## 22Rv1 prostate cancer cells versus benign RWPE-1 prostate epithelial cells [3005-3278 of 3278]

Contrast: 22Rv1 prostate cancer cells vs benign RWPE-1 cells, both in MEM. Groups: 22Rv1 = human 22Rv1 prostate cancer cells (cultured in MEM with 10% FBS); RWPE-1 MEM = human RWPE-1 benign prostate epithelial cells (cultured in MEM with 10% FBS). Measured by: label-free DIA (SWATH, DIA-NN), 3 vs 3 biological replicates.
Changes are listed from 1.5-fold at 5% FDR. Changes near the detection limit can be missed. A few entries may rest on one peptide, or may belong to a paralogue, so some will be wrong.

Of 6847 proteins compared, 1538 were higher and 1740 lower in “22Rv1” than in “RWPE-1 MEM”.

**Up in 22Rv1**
SHMT2: 1.6x, q=3e-06; DAD1: 1.6x, q=4e-05; ALDH18A1: 1.6x, q=2e-06; ZNF592: 1.6x, q=0.0005; NDC80: 1.6x, q=0.0003; VPS51: 1.6x, q=2e-05; MIF4GD: 1.6x, q=0.05; RGL2: 1.6x, q=0.02; NAF1: 1.6x, q=0.05; SIRT3: 1.6x, q=0.004; MRPS11: 1.5x, q=9e-05; TIPRL: 1.5x, q=1e-05; COL6A1: 1.5x, q=0.03; DLG1: 1.5x, q=1e-05; WRNIP1: 1.5x, q=1e-05; XRCC1: 1.5x, q=9e-05; RPN1: 1.5x, q=4e-06; AGPAT3: 1.5x, q=0.002; PPP1R9B: 1.5x, q=0.002; NDUFS3: 1.5x, q=2e-05; ACADSB: 1.5x, q=1e-05; CMTM6: 1.5x, q=0.02; ISCA2: 1.5x, q=0.0006; LYN: 1.5x, q=0.003; PDHB: 1.5x, q=2e-05; SLC25A6: 1.5x, q=7e-05; MRPL47: 1.5x, q=1e-05; GALK2: 1.5x, q=3e-05.
ATP6V1C1: 1.5x, q=3e-06; LYSMD1: 1.5x, q=0.03; BLOC1S5: 1.5x, q=0.01; TARBP1: 1.5x, q=0.007; MAP4K4: 1.5x, q=0.005; PEA15: 1.5x, q=0.02; NISCH: 1.5x, q=0.002; UBE2N: 1.5x, q=5e-05; SEPSECS: 1.5x, q=0.0006; TREX1: 1.5x, q=0.005; ZMYM2: 1.5x, q=0.0007; GMPPA: 1.5x, q=2e-05; PRKAR1A: 1.5x, q=6e-06; AIFM1: 1.5x, q=3e-06; SRPK2: 1.5x, q=0.0002; CTSF: 1.5x, q=0.0004; ESYT1: 1.5x, q=9e-06; POLR3E: 1.5x, q=0.0005; NUCB2: 1.5x, q=1e-05; VPS33B: 1.5x, q=3e-05; TRAPPC13: 1.5x, q=0.005; WDR13: 1.5x, q=0.0002; NKTR: 1.5x, q=0.002; ALG1: 1.5x, q=3e-05; DAG1: 1.5x, q=0.0006; SYNRG: 1.5x, q=0.005; NDUFA8: 1.5x, q=0.001; MIEN1: 1.5x, q=0.0008.
CHCHD2P9/CHCHD2: 1.5x, q=0.0004; FAM162A: 1.5x, q=1e-05; TCEAL4: 1.5x, q=0.003; MAPKAPK3: 1.5x, q=0.0004; MTHFR: 1.5x, q=0.002; PFN1: 1.5x, q=7e-06; UBE2M: 1.5x, q=5e-06; CNPY3: 1.5x, q=4e-05; BLOC1S3: 1.5x, q=0.0002; ATP6V0C: 1.5x, q=0.001; AKT1S1: 1.5x, q=0.0001; TOPBP1: 1.5x, q=0.004; ACBD5: 1.5x, q=9e-05; ELOA: 1.5x, q=0.001; TAPT1: 1.5x, q=0.04; HP1BP3: 1.5x, q=2e-05; HPGD: 1.5x, q=2e-05; INTS10: 1.5x, q=0.0001; ITM2C: 1.5x, q=0.03; STMN2: 1.5x, q=5e-05; FOCAD: 1.5x, q=0.0002; CRCP: 1.5x, q=0.02; ABR: 1.5x, q=0.0002; MAGOHB: 1.5x, q=1e-05; CCM2: 1.5x, q=0.002; MRPL51: 1.5x, q=0.0003; DOCK5: 1.5x, q=4e-05; XPO6: 1.5x, q=0.003.
ATXN2: 1.5x, q=5e-05; EIF2AK4: 1.5x, q=0.001; CIRBP: 1.5x, q=0.0006; GRPEL1: 1.5x, q=6e-05; MRPL45: 1.5x, q=8e-05; LENG9: 1.5x, q=0.006; BCAT2: 1.5x, q=0.004; EPHX1: 1.5x, q=7e-06; RPAP3: 1.5x, q=8e-06; GTF2A2: 1.5x, q=3e-05; SIVA1: 1.5x, q=0.04; PPCDC: 1.5x, q=0.0005; SHC1: 1.5x, q=0.0003; MYO1D: 1.5x, q=3e-05; NEDD1: 1.5x, q=0.0002; AAAS: 1.5x, q=1e-05.

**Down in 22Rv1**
FUS: 1.6x, q=2e-06; KLC3: 1.6x, q=5e-05; CDC23: 1.6x, q=7e-05; GALNT3: 1.6x, q=3e-05; CDS1: 1.6x, q=8e-05; PPAN: 1.6x, q=3e-05; TMEM135: 1.6x, q=0.02; ADPGK: 1.6x, q=0.0002; NAPRT: 1.6x, q=4e-05; ZNF830: 1.6x, q=0.0004; NOSIP: 1.6x, q=0.0001; MAX: 1.6x, q=0.005; RBM7: 1.6x, q=0.0001; RBM33: 1.6x, q=0.003; UFM1: 1.6x, q=0.0008.
BET1L: 1.6x, q=0.01; CPS1: 1.6x, q=0.002; CEBPZ: 1.6x, q=5e-05; MLLT1: 1.6x, q=0.004; GTF2B: 1.6x, q=9e-05; PLEKHF2: 1.6x, q=0.0001; EIF2AK2: 1.6x, q=1e-05; PDCL: 1.6x, q=5e-05; KCTD21: 1.6x, q=0.01; MED8: 1.6x, q=0.01; DEK: 1.6x, q=4e-06; LYRM4: 1.6x, q=7e-05; PTBP1: 1.6x, q=2e-05; DHX37: 1.6x, q=0.0002; RPF1: 1.6x, q=0.0008.
SUPT16H: 1.6x, q=2e-05; SEC22A: 1.6x, q=0.007; CSTF2T: 1.6x, q=7e-05; CREB1: 1.6x, q=7e-06; CTSD: 1.6x, q=2e-05; POLE3: 1.6x, q=6e-06; NIP7: 1.6x, q=0.0001; PSTPIP2: 1.6x, q=0.0007; NECTIN2: 1.6x, q=0.0001; KPNA3: 1.6x, q=0.0001; PIK3R4: 1.6x, q=0.0008; CORO7: 1.6x, q=3e-05; FCHO2: 1.6x, q=0.0003; ERGIC2: 1.6x, q=0.0001; NCBP2: 1.6x, q=0.0003.
SCAF4: 1.6x, q=2e-05; COLGALT1: 1.6x, q=2e-05; SORL1: 1.6x, q=0.002; HRAS: 1.6x, q=0.0003; TIMM8A: 1.6x, q=0.01; APP: 1.6x, q=0.0002; SARS2: 1.6x, q=7e-06; SET: 1.6x, q=0.0002; LDLRAP1: 1.6x, q=0.03; BTN2A1: 1.6x, q=0.01; CTNNA2: 1.6x, q=0.0009; SCRN3: 1.6x, q=0.0003; PANX1: 1.6x, q=0.02; SSB: 1.6x, q=7e-05; CTTNBP2NL: 1.6x, q=0.0003.
IDH3A: 1.6x, q=3e-06; KCTD5: 1.6x, q=0.005; PSMB2: 1.6x, q=4e-06; RETREG3: 1.6x, q=0.0002; MRTFB: 1.6x, q=0.0002; DDX46: 1.6x, q=5e-05; EML3: 1.6x, q=0.0004; CDK7: 1.6x, q=0.0002; KLHDC4: 1.6x, q=0.0003; CCDC22: 1.6x, q=1e-05; PFDN1: 1.6x, q=0.004; RAVER2: 1.6x, q=0.01; HEXIM1: 1.6x, q=6e-05; PPP2R2D: 1.6x, q=0.0005; GNAI3: 1.6x, q=0.0002.
EIF3J: 1.6x, q=7e-05; SGPL1: 1.6x, q=8e-06; SNX2: 1.6x, q=2e-06; DIAPH2: 1.6x, q=0.0002; PSMB7: 1.5x, q=2e-05; DST: 1.5x, q=0.004; DUSP3: 1.5x, q=4e-06; GNA13: 1.5x, q=5e-06; RBM27: 1.5x, q=1e-05; CD47: 1.5x, q=6e-05; NDRG3: 1.5x, q=5e-06; NSMCE3: 1.5x, q=9e-05; LRCH1: 1.5x, q=0.007; MYL6: 1.5x, q=2e-05; IST1: 1.5x, q=5e-06.
ALG5: 1.5x, q=6e-06; PRKD1: 1.5x, q=0.002; SRP54: 1.5x, q=4e-05; GPX4: 1.5x, q=0.0006; RPE: 1.5x, q=0.0002; SRBD1: 1.5x, q=9e-05; HSPA4: 1.5x, q=6e-06; NAT14: 1.5x, q=7e-05; GUF1: 1.5x, q=0.003; PSMB4: 1.5x, q=2e-06; STK39: 1.5x, q=5e-05; SUGT1: 1.5x, q=0.0001; INTS15: 1.5x, q=0.01; BTF3: 1.5x, q=1e-05; YAE1: 1.5x, q=0.03.
PCIF1: 1.5x, q=7e-05; SHPK: 1.5x, q=7e-05; RAE1: 1.5x, q=6e-05; RABIF: 1.5x, q=3e-05; EXOSC2: 1.5x, q=1e-05; NOL7: 1.5x, q=9e-05; AAR2: 1.5x, q=0.005; TOP1: 1.5x, q=8e-06; GATD1: 1.5x, q=0.002; OGT: 1.5x, q=4e-05; AP3B1: 1.5x, q=7e-06; KIN: 1.5x, q=0.001; ESRP2: 1.5x, q=3e-05; FERMT2: 1.5x, q=4e-05; NOLC1: 1.5x, q=9e-05.
RAD21: 1.5x, q=0.0001; RCN1: 1.5x, q=0.0001; TCIRG1: 1.5x, q=0.0003; RAB22A: 1.5x, q=0.0003; ANXA4: 1.5x, q=4e-06; CDC42BPB: 1.5x, q=6e-05; DPF2: 1.5x, q=0.003; EXOSC8: 1.5x, q=0.0002; ATF7: 1.5x, q=0.02; AK6: 1.5x, q=4e-05; UPF1: 1.5x, q=4e-06; WDR43: 1.5x, q=4e-05; RIOK2: 1.5x, q=0.0006; CDC42: 1.5x, q=1e-05; DAAM1: 1.5x, q=0.0003.
ADNP: 1.5x, q=0.0001; CLIP2: 1.5x, q=0.008; AP2A1: 1.5x, q=2e-05; HNRNPDL: 1.5x, q=3e-05; NRDE2: 1.5x, q=0.001; LRRC1: 1.5x, q=0.008; MCTS1: 1.5x, q=8e-05; APTX: 1.5x, q=0.001; CLN3: 1.5x, q=0.007; PABPC4: 1.5x, q=3e-06; GTPBP4: 1.5x, q=3e-05; KGD4: 1.5x, q=0.0001; UTP11: 1.5x, q=0.0006; NSDHL: 1.5x, q=7e-06; NOP2: 1.5x, q=7e-06.
ATF7IP: 1.5x, q=0.002; GTF3C4: 1.5x, q=3e-05; PEX16: 1.5x, q=0.001; BCAP29: 1.5x, q=0.0009; HELLS: 1.5x, q=3e-05; TIMM29: 1.5x, q=7e-05; USP28: 1.5x, q=0.01; TPT1: 1.5x, q=2e-05; NOC2L: 1.5x, q=6e-06; LHPP: 1.5x, q=0.001; DSN1: 1.5x, q=0.002; RAC1: 1.5x, q=0.0002; TRIM56: 1.5x, q=0.0002; CPPED1: 1.5x, q=9e-05; ATG5: 1.5x, q=0.002.
TIAL1: 1.5x, q=0.0001; DVL3: 1.5x, q=0.0006; TRMT13: 1.5x, q=0.001; CTCF: 1.5x, q=0.02; CACUL1: 1.5x, q=0.003; SPRYD3: 1.5x, q=0.03; TLN1: 1.5x, q=5e-06; DHX32: 1.5x, q=0.002; MPHOSPH6: 1.5x, q=8e-05.